# Kcnj15 – ATP-sensitive inward rectifier potassium channel 15 in Mus musculus [O88932]

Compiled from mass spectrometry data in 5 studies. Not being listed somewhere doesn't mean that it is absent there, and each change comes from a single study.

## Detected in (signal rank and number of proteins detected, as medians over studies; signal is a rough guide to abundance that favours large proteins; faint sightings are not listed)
* kidney tubules [#3100 of 6100 (2 studies, 2700 to 3500)]
* kidney [#4100 of 7400 (3 studies, 3700 to 4700)]
* liver [#7000 of 11000 (1 study)]
* brain [#7300 of 11000 (1 study)]

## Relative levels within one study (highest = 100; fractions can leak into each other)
* kidney 100, liver 33, brain 31

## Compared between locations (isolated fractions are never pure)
* Mus musculus; kidney vs brain: 3.2x higher (n=2)